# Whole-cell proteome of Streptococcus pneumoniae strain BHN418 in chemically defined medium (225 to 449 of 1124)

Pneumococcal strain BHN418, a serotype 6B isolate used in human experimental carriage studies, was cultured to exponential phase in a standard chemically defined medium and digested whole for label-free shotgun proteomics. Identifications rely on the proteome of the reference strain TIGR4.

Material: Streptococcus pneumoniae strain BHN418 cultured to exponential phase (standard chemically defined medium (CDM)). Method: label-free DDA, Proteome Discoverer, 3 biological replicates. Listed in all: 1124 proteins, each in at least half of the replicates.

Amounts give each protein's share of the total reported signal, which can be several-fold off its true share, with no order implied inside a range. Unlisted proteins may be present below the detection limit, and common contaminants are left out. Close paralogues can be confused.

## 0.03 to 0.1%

| gene or accession | description |
| --- | --- |
| accA | Acetyl-coenzyme A carboxylase carboxyl transferase subunit alpha |
| accD | Acetyl-coenzyme A carboxylase carboxyl transferase subunit beta |
| adhE | Aldehyde-alcohol dehydrogenase |
| amiD | Oligopeptide transport system permease protein AmiD |
| apt | Adenine phosphoribosyltransferase |
| aroA | 3-phosphoshikimate 1-carboxyvinyltransferase |
| aroB | 3-dehydroquinate synthase |
| aroC | Chorismate synthase |
| atpG | ATP synthase gamma chain |
| carB | Carbamoyl phosphate synthase large chain |
| ciaR | Transcriptional regulatory protein CiaR |
| clpE | ATP-dependent Clp protease ATP-binding subunit ClpE |
| clpP | ATP-dependent Clp protease proteolytic subunit |
| clpX | ATP-dependent Clp protease ATP-binding subunit ClpX |
| cmk | Cytidylate kinase |
| codY | Global transcriptional regulator CodY |
| cpsC | Capsular polysaccharide biosynthesis protein CpsC |
| cysS | Cysteine--tRNA ligase |
| dapA | 4-hydroxy-tetrahydrodipicolinate synthase |
| ddl | D-alanine--D-alanine ligase |
| def | Peptide deformylase |
| deoB | Phosphopentomutase |
| deoC | Deoxyribose-phosphate aldolase |
| dnaA | Chromosomal replication initiator protein DnaA |
| dnaJ | Chaperone protein DnaJ |
| dnaN | Beta sliding clamp |
| endonuclease | namex1221 |
| exoA | Exodeoxyribonuclease |
| flavoprotein | namex168 |
| gatC | Glutamyl-tRNA(Gln) amidotransferase subunit C |
| glucokinase |  |
| gmk | Guanylate kinase |
| gpsB | Cell cycle protein GpsB |
| grpE | Protein GrpE |
| guaC | GMP reductase |
| hexB | DNA mismatch repair protein HexB |
| hprK | HPr kinase/phosphorylase |
| hslO | 33 kDa chaperonin |
| infA | Translation initiation factor IF-1 |
| infC | Translation initiation factor IF-3 |
| lacD | Tagatose 1,6-diphosphate aldolase |
| lytA | Autolysin |
| malP | Maltodextrin phosphorylase |
| malX | Maltooligosaccharide ABC transporter solute-binding lipoprotein |
| metN | Methionine import ATP-binding protein MetN |
| mnmE | tRNA modification GTPase MnmE |
| mnmG | tRNA uridine 5-carboxymethylaminomethyl modification enzyme MnmG |
| murA1 | UDP-N-acetylglucosamine 1-carboxyvinyltransferase 1 |
| murA2 | UDP-N-acetylglucosamine 1-carboxyvinyltransferase 2 |
| murC | UDP-N-acetylmuramate--L-alanine ligase |
| mutS2 | Endonuclease MutS2 |
| nagB | Glucosamine-6-phosphate deaminase |
| ndk | Nucleoside diphosphate kinase |
| parC | DNA topoisomerase 4 subunit A |
| pheT | Phenylalanine--tRNA ligase beta subunit |
| plsX | Phosphate acyltransferase |
| polA | DNA polymerase I |
| ponA | Penicillin-binding protein 1A |
| prfA | Peptide chain release factor 1 |
| prfC | Peptide chain release factor 3 |
| prs2 | Putative ribose-phosphate pyrophosphokinase 2 |
| pstS1 | Phosphate-binding protein PstS 1 |
| purC | Phosphoribosylaminoimidazole-succinocarboxamide synthase |
| purD | Phosphoribosylamine--glycine ligase |
| pyrG | CTP synthase |
| rbfA | Ribosome-binding factor A |
| rex | Redox-sensing transcriptional repressor Rex |
| rimM | Ribosome maturation factor RimM |
| rpmB | Large ribosomal subunit protein bL28 |
| rpoE | Probable DNA-directed RNA polymerase subunit delta |
| rpoY | DNA-directed RNA polymerase subunit epsilon |
| rpoZ | DNA-directed RNA polymerase subunit omega |
| rsfS | Ribosomal silencing factor RsfS |
| sp_0053 | phosphoribosylaminoimidazole carboxylase catalytic subunit |
| SP_0103 | capsular polysaccharide biosynthesis protein |
| SP_0148 | ABC transporter substrate-binding protein |
| SP_0149 | D-Methionin-Transportsystem Substrat-bindendes Protein |
| SP_0150 | Peptidase, M20/M25/M40 family |
| SP_0158 | Putative NrdI-like protein |
| SP_0187 | peptidase M24 family protein |
| SP_0192 | UPF0297 protein SP_0192 |
| SP_0238 | UPF0237 protein SP_0238 |
| SP_0240 | phosphoglycerate mutase |
| SP_0263 | Putative zinc metalloprotease SP_0263 |
| sp_0283 | PTS system mannose-specific transporter subunit IIC |
| SP_0286 | Cof family protein |
| SP_0287 | xanthine/uracil permease |
| SP_0312 | glycosyl hydrolase |
| SP_0341 | UPF0371 protein SP_0341 |
| SP_0415 | enoyl-CoA hydratase (EC:4.2.1.17) |
| SP_0416 | MarR family transcriptional regulator |
| sp_0420 | ACP S-malonyltransferase |
| sp_0423 | acetyl-CoA carboxylase biotin carboxyl carrier protein subunit (EC:6.4.1.2) |
| sp_0425 | acetyl-CoA carboxylase biotin carboxylase subunit (EC:6.4.1.2) |
| SP_0434 | General stress protein, Gls24 family |
| SP_0442 | Alkaline shock protein |
| sp_0445 | acetolactate synthase catalytic subunit (EC:2.2.1.6) |
| sp_0450 | threonine dehydratase (EC:4.3.1.19) |
| SP_0452 | amino acid ABC transporter ATP-binding protein |
| SP_0453 | amino acid ABC transporter amino acid-binding protein/permease |
| SP_0480 | potassium transporter peripheral membrane protein |
| sp_0509 | type I restriction-modification system, M subunit |
| SP_0549 | Aminoglycoside phosphotransferase domain-containing protein |
| sp_0600 | ABC transporter ATP-binding protein |
| SP_0622 | nitroreductase |
| sp_0626 | branched-chain amino acid transport system II carrier protein |
| SP_0627 | Peptidase, M42 (Glutamyl aminopeptidase) family |
| SP_0678 | Rhodanese domain-containing protein |
| sp_0736 | mannose-6-phosphate isomerase |
| SP_0742 | DegV domain-containing protein SP_0742 |
| sp_0749 | branched-chain amino acid ABC transporter substrate-binding protein |
| SP_0754 | acetoin utilization protein AcuB |
| sp_0756 | cell division ABC transporter ATP-binding protein FtsE |
| sp_0757 | cell division ABC transporter permease FtsX |
| sp_0761 | DEAD/DEAH box helicase |
| SP_0770 | ABC transporter ATP-binding protein |
| SP_0771 | cyclophilin type peptidyl-prolyl cis-trans isomerase |
| SP_0780 | ATP cone domain-containing protein |
| sp_0784 | glutathione reductase (EC:1.8.1.7) |
| SP_0785 | Uncharacterized protein |
| SP_0822 | Uncharacterized protein |
| SP_0831 | purine nucleoside phosphorylase (EC:2.4.2.1) |
| sp_0835 | purine nucleoside phosphorylase |
| SP_0846 | sugar ABC transporter ATP-binding protein |
| sp_0856 | branched-chain amino acid aminotransferase (EC:2.6.1.42) |
| SP_0861 | Branched-chain amino acid aminotransferase |
| SP_0868 | FeS assembly protein SufD |
| sp_0893 | transcriptional repressor |
| SP_0908 | transcriptional regulator |
| SP_0919 | Saccharopine dehydrogenase |
| sp_0962 | lactoylglutathione lyase |
| sp_0979 | oligoendopeptidase F |
| SP_1017 | Probable tautomerase SP_1017 |
| SP_1025 | Nucleoid-associated bacterial family protein |
| SP_1061 | protein kinase |
| SP_1063 | ABC transporter permease |
| SP_1069 | ABC transporter substrate-binding protein |
| sp_1084 | methionine aminopeptidase (EC:3.4.11.18) |
| sp_1087 | ATP-dependent DNA helicase PcrA |
| SP_1093 | Cysteine desulfurase |
| SP_1102 | Nucleoid-associated protein SP_1102 |
| sp_1123 | glycogen biosynthesis protein GlgD |
| SP_1160 | lipoate-protein ligase |
| sp_1182 | lactose phosphotransferase system repressor |
| SP_1242 | amino acid ABC transporter ATP-binding protein |
| sp_1244 | signal recognition particle-docking protein FtsY |
| sp_1269 | choline kinase |
| SP_1291 | Cof family protein |
| SP_1296 | Chorismate mutase |
| SP_1368 | psr protein |
| SP_1407 | HAD superfamily hydrolase |
| SP_1410 | Exported hydrophilic protein |
| SP_1411 | Uncharacterized protein |
| SP_1421 | nicotinate phosphoribosyltransferase (EC:2.4.2.11) |
| sp_1458 | thioredoxin reductase |
| SP_1462 | ArsC family protein |
| SP_1478 | aldo/keto reductase |
| SP_1482 | Gfo/Idh/MocA family oxidoreductase |
| SP_1491 | glycerol uptake facilitator protein |
| SP_1502 | amino acid ABC transporter permease |
| sp_1544 | aspartate aminotransferase (EC:2.6.1.1) |
| SP_1551 | cation transporter E1-E2 family ATPase |
| SP_1558 | Uncharacterized protein |
| SP_1566 | Nucleotide-binding protein SP_1566 |
| SP_1567 | endoribonuclease L-Psp |
| SP_1572 | non-heme iron-containing ferritin |
| SP_1578 | Methyltransferase |
| SP_1583 | isochorismatase |
| sp_1591 | proline dipeptidase |
| sp_1645 | GTP pyrophosphokinase |
| SP_1749 | GTP-binding protein YqeH |
| SP_1780 | oligoendopeptidase F |
| sp_1861 | choline transporter |
| sp_1874 | ribosomal large subunit pseudouridine synthase B |
| SP_1879 | Phosphoesterase |
| SP_1882 | UPF0154 protein SP_1882 |
| SP_1926 | DUF4231 domain-containing protein |
| SP_1967 | endopeptidase La |
| sp_1978 | diaminopimelate decarboxylase |
| sp_1980 | cmp-binding-factor 1 |
| SP_1997 | Cof family protein |
| sp_2040 | jag protein |
| SP_2055 | zinc-containing alcohol dehydrogenase |
| sp_2056 | N-acetylglucosamine-6-phosphate deacetylase |
| sp_2066 | threonine synthase (EC:4.2.3.1) |
| SP_2073 | ABC transporter ATP-binding protein/permease |
| SP_2075 | ABC transporter ATP-binding protein/permease |
| SP_2096 | N-acetyldiaminopimelate deacetylase |
| SP_2102 | Uncharacterized protein |
| SP_2132 | Band 7 domain-containing protein |
| SP_2189 | NifR3 family TIM-barrel protein |
| sp_2190 | choline binding protein A |
| SP_2197 | ABC transporter substrate-binding protein |
| sp_2203 | replicative DNA helicase |
| SP_2205 | DHH subfamily 1 protein |
| SP_2223 | Transcriptional regulator |
| SP_2239 | serine protease |
| sp_x1854 | anotationx1854 |
| sp_x189 | anotationx189 |
| sp_x734 | anotationx734 |
| ssb | Single-stranded DNA-binding protein |
| stkP | Serine/threonine-protein kinase StkP |
| thiI | Probable tRNA sulfurtransferase |
| trmFO | Methylenetetrahydrofolate--tRNA-(uracil-5-)-methyltransferase TrmFO |
| trpB | Tryptophan synthase beta chain |
| trpD | Anthranilate phosphoribosyltransferase |
| trpS | Tryptophan--tRNA ligase |
| uppS | Isoprenyl transferase |
| uvrA | UvrABC system protein A |
| xpt | Xanthine phosphoribosyltransferase |
| zwf | Glucose-6-phosphate 1-dehydrogenase |

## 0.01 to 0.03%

| id | protein name |
| --- | --- |
| dapB | 4-hydroxy-tetrahydrodipicolinate reductase |
| dexB | Glucan 1,6-alpha-glucosidase |
| flavodoxin |  |
| metE | 5-methyltetrahydropteroyltriglutamate--homocysteine methyltransferase |
| purM | Phosphoribosylformylglycinamidine cyclo-ligase |
| sp_0046 | amidophosphoribosyltransferase (EC:2.4.2.14) |
| SP_0112 | amino acid ABC transporter substrate-binding protein |
| SP_0520 | Uncharacterized protein |
| SP_0804 | 4-methyl-5(b-hydroxyethyl)-thiazole monophosphate biosynthesis protein |
| sp_0975 | VacB/Rnb family exoribonuclease |
| SP_1553 | ABC transporter ATP-binding protein |
| sp_1727 | hydroxymethylglutaryl-CoA synthase |
| SP_1910 | tRNA-binding domain-containing protein |
| sp_2029 | preprotein translocase subunit YajC |